**Phosphosite changes in Toxoplasma gondii tachyzoites with RON13 knocked down**

RON13 is a rhoptry neck kinase whose activity is needed for efficient host cell invasion. Its expression was lowered by replacing its promoter with a tetracycline-regulated one in the RH ΔKu80 background, and phosphopeptides from extracellular tachyzoites of the knock-down were compared with the parental strain. Parasites were grown in human foreskin fibroblasts and released tachyzoites were purified before Ti-IMAC phosphopeptide enrichment.

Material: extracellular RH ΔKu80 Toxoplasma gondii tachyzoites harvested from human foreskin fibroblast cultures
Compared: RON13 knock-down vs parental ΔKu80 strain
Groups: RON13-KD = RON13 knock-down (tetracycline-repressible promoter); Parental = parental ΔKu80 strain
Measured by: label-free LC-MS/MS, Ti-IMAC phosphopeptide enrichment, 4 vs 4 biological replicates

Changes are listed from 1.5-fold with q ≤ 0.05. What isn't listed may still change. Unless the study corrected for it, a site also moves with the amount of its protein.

Of 11874 phosphorylation sites compared, 5 were higher and 3 lower in “RON13-KD” than in “Parental”.

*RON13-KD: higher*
arginine decarboxylase (TGGT1_280700 S36): 13×, 4/4 agree; GTP-binding nuclear protein ran/tc4 (TGGT1_248340 T46): 7.7×, 4/4 agree; RNA recognition motif-containing protein (TGGT1_321500 S47): 4.9×, 4/4 agree; RNA recognition motif-containing protein (TGGT1_268200 S124): 3.7×, 4/4 agree; GAP40 protein (TGGT1_249850 T11): 3.4×, 4/4 agree.

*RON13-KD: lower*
microneme protein MIC2 (TGGT1_201780 S764): 11×, 4/4 agree; splicing factor SF2 (TGGT1_319530 T395): 9.5×, 4/4 agree; putative vacuolar proton translocating ATPase subunit A (TGGT1_232830 T760): 4.2×, 4/4 agree.

The microneme adhesin MIC2 site Ser764 drops strongly with RON13 knocked down. The sites that rise, such as on arginine decarboxylase and Ran, may partly reflect differences between the knock-down clone and the parental line.